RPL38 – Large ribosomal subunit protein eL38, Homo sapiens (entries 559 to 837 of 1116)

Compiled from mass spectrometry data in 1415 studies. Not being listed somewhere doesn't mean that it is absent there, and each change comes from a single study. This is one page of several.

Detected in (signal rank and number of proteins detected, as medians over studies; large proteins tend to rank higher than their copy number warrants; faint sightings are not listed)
• olfactory bulb; rank 940 of 3300 (1 study)
• kidney tubular epithelial cells; rank 1600 of 9200 (1 study)
• iPSC-derived cardioids; rank 1100 of 4600 (1 study)
• high-grade glioma; rank 960 of 3500 (2 studies, 560 to 1400)
• aortic valve; rank 1000 of 3800 (1 study)
• prostate tumor xenograft; rank 630 of 1500 (1 study)
• lung alveoli; rank 680 of 1700 (1 study)
• interventricular septum; rank 1200 of 5400 (1 study)
• hepatocytes; rank 980 of 3500 (7 studies, 590 to 1400)
• medulloblastoma; rank 1400 of 7700 (2 studies, 1200 to 1700)
• HaCaT cells (Homo sapiens with Human alphaherpesvirus 1); rank 1300 of 5800 (1 study)
• tumor interstitial fluid; rank 800 of 2200 (1 study)
• middle temporal gyrus; rank 960 of 3200 (1 study)
• CD8+ T cell clones; rank 900 of 2800 (1 study)
• KG-1 cells; rank 1300 of 6000 (1 study)
• MCF7 and T47D cells; rank 1500 of 7400 (1 study)
• ovarian carcinoma; rank 1100 of 4400 (1 study)
• sperm; rank 1200 of 5000 (5 studies, 660 to 3200)
• PL-21 cells; rank 1300 of 5700 (1 study)
• cytotrophoblast progenitor cells; rank 920 of 2900 (1 study)
• NB4 cells; rank 1300 of 6000 (1 study)
• podocytes; rank 880 of 2700 (2 studies, 810 to 960)
• SCC-25 cells; rank 980 of 3300 (1 study)
• cancer cell lines; rank 1400 of 6900 (2 studies)
• Hs 766T cells; rank 850 of 2400 (2 studies, 670 to 1000)
• LX-2 cells; rank 1500 of 7300 (2 studies, 950 to 2000)
• MM6 cells; rank 1300 of 5900 (1 study)
• pancreatic tumor; rank 1500 of 7600 (3 studies, 1200 to 1600)
• N/TERT keratinocytes; rank 1200 of 4700 (1 study)
• H1975 cells; rank 970 of 3000 (1 study)
• urothelial cells (Homo sapiens with BK polyomavirus); rank 1500 of 7500 (1 study)
• EOL-1 cells; rank 1400 of 5900 (1 study)
• CFPAC-1 cells; rank 830 of 2200 (2 studies, 510 to 1200)
• MRC-5 cells; rank 1200 of 4700 (2 studies, 750 to 1700)
• pancreatic cancer cell lines; rank 1100 of 3500 (1 study)
• hTERT-BJ-5ta fibroblasts; rank 860 of 2300 (1 study)
• ME-1 cells; rank 1400 of 5800 (1 study)
• UT-7 cells; rank 1400 of 5900 (1 study)
• GP2d cells; rank 1400 of 6200 (1 study)
• tubulointerstitium; rank 650 of 1300 (1 study)
• urothelial cells; rank 1600 of 7500 (1 study)
• kidney; rank 1100 of 3900 (5 studies, 490 to 3300)
• placental villi (Homo sapiens with Zika virus); rank 1000 of 3200 (1 study)
• temporal lobe; rank 1100 of 3800 (1 study)
• ascending colon; rank 870 of 2300 (1 study)
• saliva; rank 630 of 1200 (1 study)
• nasal mucosa; rank 1200 of 4000 (1 study)
• lentoid bodies; rank 1700 of 8700 (1 study)
• sonicate fluid; rank 980 of 2700 (1 study)
• stem cell-derived cerebral organoids; rank 1400 of 5600 (1 study)
• bone marrow mesenchymal stromal cells; rank 1300 of 4800 (2 studies)
• iPSC-derived myoblasts; rank 1400 of 5700 (1 study)
• activated CD4+ T cells; rank 1100 of 3400 (1 study)
• U937 cells; rank 1400 of 5400 (6 studies, 420 to 2100)
• SW1990 cells; rank 1600 of 7000 (1 study)
• meningioma; rank 880 of 2100 (1 study)
• neutrophils; rank 1000 of 2700 (2 studies, 260 to 1700)
• adipocytes; rank 1200 of 3700 (2 studies, 1000 to 1300)
• ML-2 cells; rank 1500 of 5800 (1 study)
• hepatocyte-like cells; rank 1100 of 3300 (1 study)
• bile duct; rank 1300 of 4600 (1 study)
• iPSC-derived cortical neurons; rank 1400 of 5500 (2 studies, 480 to 2300)
• liver spheroids; rank 1200 of 3700 (2 studies, 590 to 1700)
• reticulocytes; rank 660 of 1200 (1 study)
• BT12 cells; rank 930 of 2400 (1 study)
• cerebral cortex; rank 1300 of 4600 (4 studies, 840 to 2100)
• bone marrow stromal stem cells; rank 1200 of 3700 (1 study)
• intestine; rank 940 of 2400 (2 studies, 790 to 1100)
• liver microtissues; rank 700 of 1300 (1 study)
• Kasumi-1 cells; rank 1300 of 4500 (3 studies, 550 to 1900)
• lung airway cells; rank 750 of 1500 (1 study)
• RERF-LC-KJ cells; rank 1100 of 3300 (1 study)
• HLE-B3 cells; rank 1300 of 4600 (1 study)
• H1688 cells; rank 910 of 2200 (1 study)
• cerebellum; rank 1200 of 3700 (4 studies, 920 to 1400)
• cortical organoids; rank 1400 of 4900 (4 studies, 640 to 2000)
• HFF-1 cells (Homo sapiens with Monkeypox virus); rank 1100 of 3000 (1 study)
• skeletal muscle; rank 1000 of 2600 (10 studies, middle half 820 to 1200)
• 92-1 cells; rank 1100 of 2900 (1 study)
• ileum; rank 1200 of 3500 (1 study)
• HPAC cells; rank 970 of 2400 (3 studies, 470 to 1200)
• placental villi; rank 1100 of 3200 (1 study)
• Mono-Mac-6 cells; rank 1500 of 6000 (1 study)
• thymus; rank 1100 of 3100 (1 study)
• renal proximal tubular epithelial cells (Homo sapiens with BK polyomavirus); rank 1800 of 7500 (1 study)
• HFFF2 cells (Homo sapiens with Human betaherpesvirus 5); rank 1700 of 6800 (1 study)
• monocyte-derived dendritic cells; rank 940 of 2100 (1 study)
• BPH1 cells; rank 810 of 1600 (1 study)
• fibroblastic foci; rank 920 of 2000 (2 studies, 630 to 1200)
• monocytes; rank 1100 of 3000 (3 studies, 770 to 1100)
• skull; rank 1300 of 4200 (2 studies, 540 to 2100)
• dental pulp; rank 610 of 870 (1 study)
• SET-2 cells; rank 1600 of 5900 (1 study)
• urothelial tumor cells; rank 1300 of 3700 (1 study)
• NUGC cells; rank 980 of 2200 (1 study)
• renal proximal tubular epithelial cells; rank 1800 of 7500 (1 study)
• MRC-5 cells (Homo sapiens with Simian adenovirus Y25 with Severe acute respiratory syndrome coronavirus 2); rank 1600 of 5900 (1 study)
• A-498 cells; rank 1500 of 5300 (2 studies, 430 to 2600)
• urothelial tumoroids; rank 1300 of 3800 (1 study)
• NALM-6 cells; rank 1900 of 8100 (1 study)
• skin; rank 1200 of 3200 (12 studies, middle half 440 to 1800)
• hepatocyte spheroids; rank 1200 of 3200 (3 studies, 570 to 1300)
• follicular fluid; rank 660 of 980 (1 study)
• synovial fibroblasts; rank 1300 of 4100 (2 studies, 1100 to 1600)
• HSC-6 cells; rank 1200 of 3200 (1 study)
• ABC-1 cells; rank 1200 of 3300 (1 study)
• sputum; rank 940 of 1900 (2 studies, 830 to 1000)
• pancreatic stroma; rank 1600 of 5300 (1 study)
• HCA2 fibroblasts; rank 950 of 2000 (1 study)
• Hs 578T cells; rank 1600 of 5600 (2 studies, 1100 to 2100)
• BJ fibroblasts; rank 1100 of 2500 (1 study)
• TEX cells; rank 1800 of 6800 (1 study)
• PLB-985 cells; rank 1700 of 5900 (1 study)
• fibroblasts (Homo sapiens with Human betaherpesvirus 5); rank 1800 of 6900 (1 study)
• RS4;11 cells; rank 1700 of 5800 (1 study)
• UPMM3 cells; rank 1200 of 3200 (1 study)
• skeletal muscle myotubes; rank 1300 of 3400 (2 studies, 280 to 2300)
• BeWo b30 cells; rank 1400 of 4000 (1 study)
• ovarian clear cell carcinoma cells; rank 1700 of 6100 (1 study)
• metastatic pancreatic ductal adenocarcinoma tumor; rank 1800 of 7000 (1 study)
• anterior lens capsule; rank 1600 of 5500 (1 study)
• induced regulatory T cells; rank 1300 of 3500 (1 study)
• NB1 cells; rank 2000 of 8300 (2 studies, 350 to 3700)
• lymphoblastoid cells; rank 1300 of 3600 (2 studies, 1100 to 1600)
• melanoma; rank 1900 of 7300 (3 studies, 260 to 2200)
• bronchoalveolar lavage fluid; rank 1300 of 3300 (2 studies, 580 to 2000)
• heart; rank 1300 of 3500 (4 studies, 680 to 2200)
• left atrial appendage; rank 1100 of 2200 (1 study)
• NCI-H838 cells; rank 1300 of 3100 (1 study)
• iPSC-derived skeletal muscle cells; rank 770 of 1200 (1 study)
• decidua; rank 980 of 1900 (1 study)
• appendix; rank 1000 of 2000 (1 study)
• endothelial cells; rank 1200 of 2700 (2 studies, 580 to 1800)
• tonsil; rank 1400 of 3600 (2 studies, 640 to 2100)
• RD cells (Homo sapiens with Enterovirus A71); rank 1200 of 2600 (1 study)
• trophectoderm stem cells; rank 1300 of 3000 (1 study)
• foreskin fibroblasts; rank 1200 of 3000 (3 studies, 390 to 3900)
• brain; rank 1600 of 4900 (4 studies, 840 to 1900)
• HFFF2 cells; rank 1900 of 6700 (1 study)
• pancreatic ductal adenocarcinoma cells; rank 900 of 1400 (1 study)
• intestinal epithelial cell monolayers; rank 1800 of 5500 (1 study)
• Capan-2 cells; rank 1200 of 2400 (3 studies, 540 to 1300)
• RC-K8 cells; rank 2100 of 7800 (1 study)
• UPMM2 cells; rank 1300 of 3000 (1 study)
• exocrine pancreas parenchyma; rank 1200 of 2500 (1 study)
• ARPE-19 cells; rank 1900 of 6600 (2 studies, 700 to 3200)
• pancreatic duct-like organoids; rank 1700 of 5000 (2 studies)
• granulosa cells; rank 1400 of 3400 (3 studies, 990 to 1700)
• 143B cells; rank 1600 of 4500 (1 study)
• brown adipocytes; rank 1400 of 3100 (1 study)
• SiHa cells (Homo sapiens with Human papillomavirus type 16); rank 1500 of 3900 (1 study)
• spleen; rank 1400 of 3200 (1 study)
• HFE cells; rank 1000 of 1700 (1 study)
• air-liquid interface bronchial epithelial cultures (Homo sapiens with Rhinovirus C); rank 1100 of 1900 (1 study)
• kidney tubulointerstitium; rank 2100 of 6800 (1 study)
• dental plaque (microbial community with Homo sapiens); rank 1300 of 2500 (1 study)
• NCH82 cells; rank 1300 of 2600 (1 study)
• carotid atherosclerotic plaque; rank 1400 of 3000 (2 studies, 900 to 1900)
• infrarenal aorta; rank 1200 of 2300 (1 study)
• visceral adipose tissue; rank 1200 of 2300 (1 study)
• dentate gyrus; rank 1800 of 4900 (1 study)
• heart left ventricle; rank 1900 of 5500 (3 studies, 1100 to 2400)
• metastatic tumor; rank 1200 of 2100 (1 study)
• type 1 skeletal muscle fibers; rank 1100 of 1900 (1 study)
• intracellular in epithelial cells (Pseudomonas aeruginosa with Homo sapiens); rank 1700 of 4200 (1 study)
• HFFF-TERT fibroblasts (Homo sapiens with Human betaherpesvirus 5); rank 2200 of 7000 (2 studies, 1900 to 2500)
• chronic lymphocytic leukemia cells; rank 1700 of 4000 (2 studies, 810 to 2600)
• ERα-CALUX cells; rank 1800 of 4700 (1 study)
• mitral valve; rank 1500 of 3000 (1 study)
• VM-Cub-1 cells; rank 1300 of 2400 (1 study)
• craniopharyngioma; rank 1600 of 3600 (1 study)
• pancreatic tumor epithelium; rank 1500 of 3200 (1 study)
• SW1710 cells; rank 1400 of 2500 (1 study)
• H460 cells; rank 1900 of 4800 (2 studies, 900 to 2900)
• colon submucosa/wall; rank 1500 of 3000 (1 study)
• PC-3 and PC-3M cells; rank 1400 of 2600 (1 study)
• OCI-Ly1 cells; rank 2500 of 7900 (1 study)
• Ewing sarcoma cells; rank 2400 of 7300 (1 study)
• occipital cortex; rank 1800 of 3800 (1 study)
• tear fluid; rank 1600 of 3100 (3 studies, 1200 to 1800)
• substantia nigra; rank 2000 of 5000 (2 studies, 1900 to 2200)
• pancreatic neuroendocrine neoplasm; rank 2400 of 7000 (1 study)
• right atrium; rank 2100 of 5200 (2 studies, 1800 to 2400)
• frontal lobe; rank 1600 of 3000 (1 study)
• colon mucosa; rank 1800 of 3700 (4 studies, 1400 to 2700)
• 2102Ep cells; rank 1700 of 3200 (1 study)
• fibroblasts (Homo sapiens with Murine respirovirus); rank 2500 of 7300 (1 study)
• 1411H cells; rank 1400 of 2100 (1 study)
• testis; rank 2300 of 5700 (1 study)
• blood neutrophils; rank 1900 of 4000 (6 studies, 1600 to 2700)
• hippocampus; rank 1900 of 4100 (2 studies, 1700 to 2200)
• CD4+ CAR-T cells; rank 2100 of 5100 (1 study)
• femoral artery; rank 1800 of 3600 (1 study)
• GSC456 glioblastoma stem cells; rank 2500 of 7000 (1 study)
• left ventricle; rank 2200 of 5000 (5 studies, 1200 to 2900)
• left atrium; rank 2300 of 5300 (1 study)
• neural stem cell spheroids; rank 1600 of 2600 (1 study)
• proximal tubular epithelial cells; rank 2500 of 6400 (1 study)
• internal thoracic artery endothelial cells; rank 1700 of 3000 (1 study)
• KMS-34 cells; rank 2100 of 4700 (1 study)
• N/TERT-1 keratinocytes; rank 2600 of 6900 (1 study)
• meibomian gland carcinoma cells; rank 1900 of 3800 (1 study)
• prefrontal cortex; rank 2900 of 8500 (1 study)
• LM2 cells; rank 2800 of 7400 (1 study)
• A549-hACE2 cells (Homo sapiens with Severe acute respiratory syndrome coronavirus 2); rank 2700 of 6700 (1 study)
• A549-hACE2 cells; rank 2700 of 6700 (1 study)
• myospheres; rank 1700 of 2500 (1 study)
• pluripotent stem cell-derived neurons; rank 2200 of 4100 (1 study)
• pleura; rank 2500 of 5500 (1 study)
• B cells; rank 1800 of 2900 (3 studies, 600 to 2600)
• medulla oblongata; rank 1900 of 2900 (1 study)
• retina; rank 2300 of 4100 (2 studies, 1200 to 3300)
• honeycomb cyst airway; rank 2100 of 3500 (1 study)
• bronchial epithelial cells (Homo sapiens with Severe acute respiratory syndrome-related coronavirus); rank 2700 of 5400 (1 study)
• soleus muscle; rank 2800 of 5800 (1 study)
• K029A cells; rank 3000 of 6600 (1 study)
• bronchial epithelial cells (Homo sapiens with Severe acute respiratory syndrome coronavirus 2); rank 2800 of 5400 (1 study)
• frontal cortex; rank 2300 of 3700 (3 studies, 1500 to 2400)
• HFFF-TERT fibroblasts (Homo sapiens with human cytomegalovirus); rank 2900 of 5800 (1 study)
• peripheral blood mononuclear cells; rank 2900 of 5500 (4 studies, 1400 to 3600)
• premotor cortex; rank 2400 of 3700 (1 study)
• white matter; rank 2400 of 3600 (3 studies, 1200 to 4500)
• HFF cells infected with parasites (Toxoplasma gondii with Homo sapiens); rank 2500 of 4000 (1 study)
• embryoid bodies; rank 3400 of 7200 (1 study)
• kidney tubules; rank 2900 of 5000 (1 study)
• JJN-3 cells; rank 3800 of 8400 (1 study)
• cholangiocytes; rank 3800 of 7500 (1 study)
• NCI-H929 cells; rank 4000 of 8500 (1 study)
• acute myeloid leukemia cells; rank 3000 of 4300 (1 study)
• temporal cortex; rank 3300 of 5300 (1 study)
• lung microvascular endothelial cells; rank 3100 of 4600 (1 study)
• retinal pigment epithelium; rank 4000 of 7100 (1 study)
• iPSC-derived retinal pigment epithelium; rank 4400 of 7600 (1 study)
• KBM-7 cells; rank 4500 of 7500 (1 study)
• cervical squamous cell carcinoma cells; rank 4400 of 6300 (1 study)

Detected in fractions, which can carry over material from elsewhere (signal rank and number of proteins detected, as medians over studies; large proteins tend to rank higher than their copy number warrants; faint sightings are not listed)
• HPDE6-C7 cells, cell-derived extracellular matrix; rank 9 of 570 (1 study)
• Huh7 cells, polysomes (Homo sapiens with Zika virus); rank 12 of 960 (1 study)
• iPSC-derived cardiac fibroblast matrix, decellularized extracellular matrix; rank 30 of 5700 (1 study)
• Huh7 cells, polysomes (Homo sapiens with Dengue virus); rank 18 of 880 (1 study)
• myeloma plasma cells, cell surface; rank 28 of 2000 (1 study)
• HEK293 cells, Sarkosyl-soluble fraction; rank 39 of 3300 (1 study)
• mammary epithelial cells, ribosomes; rank 21 of 880 (1 study)
• HEK293F cells, cytoplasm; rank 74 of 5700 (1 study)
• umbilical vein endothelial cells, mitochondria (Homo sapiens with Acinetobacter baumannii); rank 57 of 2600 (1 study)
• BLaER1 cells, chromatin; rank 90 of 4800 (1 study)
• Huh7 cells, polysomes (Homo sapiens with Poliovirus); rank 44 of 990 (1 study)
• IMR-90 cells, insoluble fraction; rank 130 of 7300 (1 study)
• Huh7 cells, polysomes; rank 48 of 990 (1 study)
• HEK293 cells, polysome fractions 11-20; rank 77 of 2300 (1 study)
• BEAS-2B cells, cytoplasm; rank 100 of 3800 (1 study)
• stomach, ultrafiltrate below 10 kDa; rank 70 of 1700 (1 study)
• T24 cells, extracellular matrix; rank 53 of 880 (1 study)
• MDA-MB-231 cells, nucleus; rank 150 of 4600 (1 study)
• HEK293 cells, polysome fractions 9-10; rank 130 of 2900 (1 study)
• A549 cells, nucleus; rank 100 of 1500 (1 study)
• UM-UC-3 cells, extracellular matrix; rank 71 of 650 (1 study)
• RPE1 cells, DNA-protein cross-links; rank 130 of 2200 (1 study)
• HEK293F cells, nucleus; rank 200 of 5100 (1 study)
• U2OS cells, microtubule-enriched residue; rank 160 of 2800 (1 study)
• U2OS cells, SDS-insoluble fraction; rank 98 of 1000 (1 study)
• HEK293F cells, sucrose cushion pellet; rank 140 of 2000 (1 study)
• HT-1197 cells, amyloid fraction; rank 120 of 1500 (1 study)
• U-87 MG cells, histones; rank 60 of 320 (1 study)
• HEK293T cells, mitochondria; rank 180 of 2800 (3 studies, 140 to 830)
• BEL-1 cells, cell surface; rank 170 of 2300 (1 study)
• dermal fibroblasts, extracellular matrix; rank 140 of 1400 (1 study)
• glioblastoma cells, mitochondria-associated membranes; rank 310 of 7500 (1 study)
• SK-N-BE(2)-C cells, plasma membrane; rank 260 of 4900 (1 study)
• Expi293F cells, ribosomes; rank 76 of 410 (1 study)
• MM.1S cells, cell surface; rank 210 of 2900 (1 study)
• ARH-77 cells, cell surface; rank 200 of 2500 (1 study)
• MDA-MB-231 cells, cytosol; rank 270 of 4200 (1 study)
• EBV B lymphoblastoid cells, cell surface; rank 220 of 2700 (1 study)
• virions (Zaire ebolavirus with Homo sapiens); rank 250 of 3300 (1 study)
• J82 cells, extracellular matrix; rank 91 of 430 (1 study)
• HCT116 cells, membranes; rank 270 of 3800 (1 study)
• engineered vascular tissue, ECM-enriched extract (guanidine); rank 400 of 7800 (1 study)
• fibroblasts, mitochondria-enriched membranes; rank 250 of 3100 (1 study)
• AMO-1 cells, cell surface; rank 240 of 2600 (3 studies, 140 to 330)